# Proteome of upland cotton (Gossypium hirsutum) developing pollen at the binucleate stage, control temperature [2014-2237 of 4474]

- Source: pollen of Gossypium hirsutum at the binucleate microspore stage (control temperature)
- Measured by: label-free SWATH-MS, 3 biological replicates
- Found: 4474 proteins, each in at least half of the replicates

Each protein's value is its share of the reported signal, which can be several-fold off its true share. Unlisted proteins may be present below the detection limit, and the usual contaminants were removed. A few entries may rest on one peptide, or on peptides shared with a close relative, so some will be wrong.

LOC107922178 (non-reducing end alpha-L-arabinofuranosidase): 44 ppm; LOC107911498 (Proline iminopeptidase): 44 ppm; LOC107909546 (4-sulfomuconolactone hydrolase): 44 ppm; LOC107930386 (H(+)-exporting diphosphatase): 44 ppm; LOC107923904 (Serine/threonine-protein phosphatase 2A 65 kDa regulatory subunit A beta isoform): 44 ppm; LOC107955135 (Tropinone reductase homolog At5g06060): 44 ppm; LOC107892841 (Actin-depolymerizing factor 7): 44 ppm; LOC107893398 (Ran-binding protein 1 homolog a): 43 ppm.
LOC107923818 (mitogen-activated protein kinase): 43 ppm; LOC107897506 (Unconventional myosin-XVIIIa isoform X2): 43 ppm; ADF7 (Actin depolymerizing factor 7): 43 ppm; A4L9I4 (Putative caffeic acid methyltransferase): 43 ppm; LOC107930946 (Protein C2-DOMAIN ABA-RELATED 4): 43 ppm; LOC107959846 (2-methylene-furan-3-one reductase-like): 43 ppm; LOC107898986 (Branched-chain-amino-acid aminotransferase): 43 ppm; LOC107901615 (PX domain-containing protein EREL1 isoform X2): 43 ppm.
LOC107915704 (Short-chain dehydrogenase/reductase): 43 ppm; LOC107929297 (Glyoxylate/hydroxypyruvate reductase HPR3): 43 ppm; LOC107889708 (Arginine biosynthesis bifunctional protein ArgJ, chloroplastic): 43 ppm; LOC107953663 (phosphopyruvate hydratase): 43 ppm; LOC107940259 (ATPase family AAA domain-containing protein 3-B): 43 ppm; LOC107925452 (Ubiquitin domain-containing protein DSK2a): 43 ppm; LOC107905624 ((S)-8-oxocitronellyl enol synthase CYC2): 43 ppm; A0A1U8PD59: 43 ppm.
LOC107944032 (Villin-3): 43 ppm; LOC107886209 (Chaperone protein ClpC1, chloroplastic): 43 ppm; LOC107920028 (Protein MODIFIER OF SNC1 11 isoform X1): 43 ppm; LOC107943849 (Dirigent protein): 42 ppm; LOC107953834 (Aspartate aminotransferase): 42 ppm; LOC107905806 (Uncharacterized protein At4g28440): 42 ppm; LOC107943944 (transaldolase): 42 ppm; LOC107957509 (Uncharacterized oxidoreductase At4g09670): 42 ppm.
A0A1U8MQK7: 42 ppm; LOC107896333 (Sorting nexin 1): 42 ppm; A0A1U8PL79: 42 ppm; LOC107920684 (Thioredoxin F-type, chloroplastic): 42 ppm; LOC107908815 (Coatomer subunit alpha): 42 ppm; LOC107896872 (Protein SUPPRESSOR OF GENE SILENCING 3): 42 ppm; LOC107910071 (Mitochondrial pyruvate carrier): 42 ppm; LOC107897120 (Carboxypeptidase): 42 ppm.
LOC107889232 (Protein STRICTOSIDINE SYNTHASE-LIKE 3): 42 ppm; LOC107928388 (Defective in cullin neddylation protein): 42 ppm; LOC107912906 (Protein-lysine N-methyltransferase LOC107912906): 42 ppm; LOC107957012 (COP9 signalosome complex subunit 3): 42 ppm; LOC107899067 (Single-stranded DNA-binding protein, mitochondrial isoform X2): 42 ppm; LOC107938018 (Transmembrane 9 superfamily member): 42 ppm; LOC107957817 (AP-4 complex subunit mu): 42 ppm; LOC107938749 (O-fucosyltransferase family protein): 42 ppm.
LOC107940215 (Tryptophan synthase alpha chain isoform X2): 42 ppm; LOC107962310 (Uncharacterized protein LOC107962310): 41 ppm; LOC107959735 (DEAD-box ATP-dependent RNA helicase 53, mitochondrial): 41 ppm; LOC107925079 (NADPH-dependent pterin aldehyde reductase): 41 ppm; LOC107921070 (Ribosome-recycling factor, chloroplastic): 41 ppm; LOC107891375 (protein-tyrosine-phosphatase): 41 ppm; LOC107911840 (alpha-amylase): 41 ppm; LOC107943452 (Chloroplast envelope quinone oxidoreductase homolog): 41 ppm.
LOC107922201 (Uridine kinase): 41 ppm; LOC107959378 (60S acidic ribosomal protein P2-1): 41 ppm; LOC107927760 (DUF7081 domain-containing protein): 41 ppm; LOC107894021 (Pyruvate kinase): 41 ppm; A0A1U8K3B9: 41 ppm; LOC107950365 (60S acidic ribosomal protein P0): 41 ppm; LOC107926686 (Quinolinate synthase, chloroplastic): 41 ppm; LOC107953437 (Plastidic glucose transporter 4 isoform X1): 41 ppm.
LOC107920340 (Sulfurtransferase): 41 ppm; LOC107899705 (Protoporphyrinogen oxidase): 41 ppm; LOC107948738 (28 kDa heat- and acid-stable phosphoprotein): 41 ppm; LOC107940155 (Programmed cell death protein 4): 41 ppm; A0A1U8KEQ7: 41 ppm; LOC107916660 (pyridoxal kinase): 41 ppm; LOC107903905 (Transmembrane 9 superfamily member): 41 ppm; LOC107945975 (Uncharacterized protein): 41 ppm.
LOC107933838 (Probable nucleolar protein 5-2): 41 ppm; LOC107943709 (Oxysterol-binding protein-related protein 3A): 41 ppm; A0A1U8MLN3: 40 ppm; LOC107913361 (COMPASS-like H3K4 histone methylase component WDR5A): 40 ppm; LOC107961423 (40S ribosomal protein S8): 40 ppm; LOC107958786 (12-oxophytodienoate reductase 3): 40 ppm; LOC107923058 (Flavonol synthase/flavanone 3-hydroxylase): 40 ppm; LOC107903742 (Fruit protein pKIWI502): 40 ppm.
LOC107900819 (Autophagy-related protein 3): 40 ppm; LOC107896899 (Shikimate O-hydroxycinnamoyltransferase): 40 ppm; A0A1U8N4K6: 40 ppm; TUA12 (Tubulin alpha chain): 40 ppm; LOC107913347 (Branched-chain-amino-acid aminotransferase): 40 ppm; A0A1U8HV66: 40 ppm; LOC107947944 (OVARIAN TUMOR DOMAIN-containing deubiquitinating enzyme 5): 40 ppm; LOC107959626 (Vacuolar protein sorting-associated protein 20 homolog 1): 40 ppm.
LOC107891656 (Lactoylglutathione lyase): 40 ppm; LOC107948477 (Activator of 90 kDa heat shock protein ATPase homolog): 40 ppm; LOC107937933 (Transcription initiation factor TFIID subunit 10): 40 ppm; LOC107913327 (Protein TRI1): 40 ppm; LOC107927140 (Heat shock protein 90-1): 40 ppm; LOC107924242 (Uncharacterized protein At1g03900 isoform X2): 40 ppm; LOC107911648 (60S ribosomal protein L30): 40 ppm; A0A1U8PJ06: 40 ppm.
LOC107888328 (Importin subunit alpha): 40 ppm; LOC107949764 (UDP-glycosyltransferase 89B2): 40 ppm; LOC107894773 (ribose-5-phosphate isomerase): 40 ppm; LOC107894809 (Probable aldo-keto reductase 1): 40 ppm; LOC107916575 (Stomatin-like protein 2, mitochondrial): 40 ppm; LOC107890556 (Uncharacterized protein LOC107890556): 40 ppm; LOC107957914 (Mitochondrial outer membrane protein porin 2): 40 ppm; LOC107934307 (K(+) efflux antiporter 2, chloroplastic): 40 ppm.
LOC107922579 (THO complex subunit 4D): 40 ppm; LOC107951361 (Membrane-associated 30 kDa protein, chloroplastic): 40 ppm; LOC107933579 (Protein ABCI7, chloroplastic): 39 ppm; ADF1 (Actin depolymerizing factor): 39 ppm; PFN2 (Profilin): 39 ppm; A0A1U8PNH1: 39 ppm; A0A1U8HT19: 39 ppm; A0A1U8HQS3: 39 ppm.
LOC107926855 (Heat shock factor-binding protein): 39 ppm; LOC107912379 (Alpha-mannosidase): 39 ppm; LOC107923307 (endo-polygalacturonase): 39 ppm; LOC107928223 (Probable cytosolic iron-sulfur protein assembly protein CIAO1 homolog): 39 ppm; LOC107899254 (Protein ABHD11): 39 ppm; A0A1U8HR16: 39 ppm; LOC107941454 (Probable calcium-binding protein CML27): 39 ppm; LOC107963675 (Serine-rich adhesin for platelets): 39 ppm.
A0A1U8I902: 39 ppm; LOC107909020 (Dihydroorotate dehydrogenase (quinone), mitochondrial): 39 ppm; LOC107959976 (UBX domain-containing protein): 39 ppm; LOC107931035 (Guanine nucleotide-binding protein subunit beta-like protein): 39 ppm; LOC107924631 (60S ribosomal protein L9): 39 ppm; LOC107953422 (Transmembrane 9 superfamily member): 39 ppm; LOC107943099 (Nudix hydrolase 26, chloroplastic isoform X1): 39 ppm; LOC107951411 (Aspartyl protease AED3): 39 ppm.
LOC107940634 (Endoplasmin homolog): 39 ppm; LOC107917980 (Prolyl endopeptidase): 39 ppm; LOC107900852 (Protein transport Sec1a isoform X1): 39 ppm; A0A1U8IXL8: 39 ppm; LOC107891898 (Electron transfer flavoprotein subunit beta): 39 ppm; LOC107954715 (Pyruvate kinase): 39 ppm; LOC107957801 (GEM-like protein 1): 39 ppm; LOC107886227 (Omega-hydroxypalmitate O-feruloyl transferase): 38 ppm.
RHM3 (UDP-glucose 4,6-dehydratase): 38 ppm; LOC107963871 (Signal peptidase complex subunit 3): 38 ppm; LOC107945455 (ABC transporter D family member 1): 38 ppm; FLA13 (Fasciclin-like arabinogalactan protein 13): 38 ppm; LOC107950606 (Transmembrane protein): 38 ppm; LOC107919071 (fumarate hydratase): 38 ppm; LOC107905745 (Uncharacterized protein At3g52155, chloroplastic isoform X2): 38 ppm; LOC107910667 (C-factor): 38 ppm.
A0A1U8MT87: 38 ppm; LOC107913967 (Eukaryotic translation initiation factor 3 subunit D): 38 ppm; LOC107936906 (GDP-mannose 3,5-epimerase 2): 38 ppm; LOC107924414 (Proline iminopeptidase): 38 ppm; A0A1U8NDC3: 38 ppm; PPI (Peptidyl-prolyl cis-trans isomerase): 38 ppm; LOC107903170 (Uncharacterized protein): 38 ppm; LOC107905293 (DnaJ protein P58IPK homolog): 38 ppm.
LOC107946107 (ATP-dependent Clp protease proteolytic subunit): 38 ppm; LOC107932513 (60S acidic ribosomal protein P2B): 38 ppm; LOC107917827 (Heterogeneous nuclear ribonucleoprotein 1 isoform X1): 38 ppm; LOC107943991 (LOW QUALITY PROTEIN: probable aldo-keto reductase 1): 38 ppm; LOC107945296 (UDP-N-acetylglucosamine diphosphorylase 2): 38 ppm; LOC107926569 (Proteasome subunit beta): 38 ppm; LOC107904104 (60S ribosomal protein L35-like): 38 ppm; LOC107918405 (Indole-3-acetic acid-amido synthetase GH3.17): 38 ppm.
LOC107908518 (Major allergen Pru ar 1): 38 ppm; LOC107925999 (Alpha-dioxygenase 1): 38 ppm; LOC107920491 (Pathogenesis-related protein PR-4A): 38 ppm; A0A1U8PHU5: 38 ppm; Q6VAF4 (Tubulin beta-9 chain): 38 ppm; A0A1U8N438: 38 ppm; LOC107946716 (Haloacid dehalogenase-like hydrolase domain-containing protein Sgpp isoform X1): 37 ppm; LOC107911949 (Peroxisomal membrane protein 11C): 37 ppm.
LOC107898675 (Protein OSB3, chloroplastic/mitochondrial): 37 ppm; LOC107916277 (Two-component response regulator ARR17): 37 ppm; LOC107904786 (Cytochrome c): 37 ppm; LOC107910889 (Histone deacetylase complex subunit SAP18): 37 ppm; A0A1U8JJI0: 37 ppm; LOC107946288 (Probable peroxygenase 4): 37 ppm; LOC107938838 (TBCC domain-containing protein 1): 37 ppm; LOC107949352 (Pollen allergen Sal k 5.0101): 37 ppm.
LOC107919935 (Coatomer subunit gamma): 37 ppm; LOC107916021 (Major pollen allergen Bet v 1-E): 37 ppm; LOC107957964 (LOW QUALITY PROTEIN: 60S ribosomal protein L4): 37 ppm; LOC107949011 (50S ribosomal protein L15): 37 ppm; LOC107940523 (Nuclear pore protein): 37 ppm; LOC107901340 (Heparanase-like protein 3 isoform X1): 37 ppm; LOC107904614 (tripeptidyl-peptidase II): 37 ppm; LOC107929677 (Carboxypeptidase): 37 ppm.
LOC107913702 (Protein DEFECTIVE IN EXINE FORMATION 1): 37 ppm; LOC107917632 (Polcalcin Ole e 3-like): 37 ppm; LOC107959879 (2-oxoglutarate dehydrogenase, mitochondrial): 37 ppm; LOC107928784 (V-type proton ATPase subunit a): 37 ppm; LOC107920710 (aspartate-semialdehyde dehydrogenase): 37 ppm; A0A1U8LXQ6: 37 ppm; LOC107929567 (DUF7725 domain-containing protein): 37 ppm; A0A1U8KWP8: 37 ppm.
PK1 (non-specific serine/threonine protein kinase): 37 ppm; LOC107959036 (protein disulfide-isomerase): 37 ppm; LOC107913502 (aspartate-semialdehyde dehydrogenase): 37 ppm; LOC107932828 (Uncharacterized protein isoform X1): 37 ppm; LOC107953429 (Coatomer subunit gamma): 37 ppm; LOC107897060 (Bis(5'-adenosyl)-triphosphatase): 37 ppm; LOC107961671 (Protein LSM12 homolog): 37 ppm; LOC107928653 (Glycine cleavage system H protein): 37 ppm.
LOC107888871 (Stem-specific protein TSJT1): 37 ppm; LOC107891043 (Heat shock cognate 70 kDa protein): 37 ppm; A0A1U8J207: 37 ppm; LOC107943984 (acid phosphatase): 37 ppm; LOC107920377 (14-3-3-like protein): 37 ppm; LOC107909316 (ferroxidase): 37 ppm; LOC107929916 (Brefeldin A-inhibited guanine nucleotide-exchange protein 5 isoform X2): 37 ppm; LOC107892044 (ATP-dependent Clp protease ATP-binding subunit CLPT1, chloroplastic-like): 37 ppm.
LOC107942388 (Coiled-coil-helix-coiled-coil-helix domain-containing protein 10, mitochondrial isoform X1): 37 ppm; LOC107931933 (60S acidic ribosomal protein P2A): 37 ppm; FTL (Flowering locus T-like protein): 36 ppm; A0A1U8M9H7: 36 ppm; LOC107924040 (Thiosulfate sulfurtransferase 18 isoform X2): 36 ppm; LOC107935075 (Protein TIC110, chloroplastic): 36 ppm; LOC107914322 (Peroxidase): 36 ppm; LOC107922297 (Cell division protein FtsZ homolog 1, chloroplastic): 36 ppm.
LOC107908992 (AP complex subunit sigma): 36 ppm; LOC107910233 (Uncharacterized protein LOC107910233 isoform X1): 36 ppm; A0A1U8NXH2: 36 ppm; LOC107926072 (Altered inheritance of mitochondria protein 32-like): 36 ppm; LOC107924640 (Phenylacetaldehyde reductase): 36 ppm; LOC107909181 (Olee1-like protein): 36 ppm; CHS5 (Chalcone synthase): 36 ppm; LOC107926587 (Agmatine deiminase isoform X1): 36 ppm.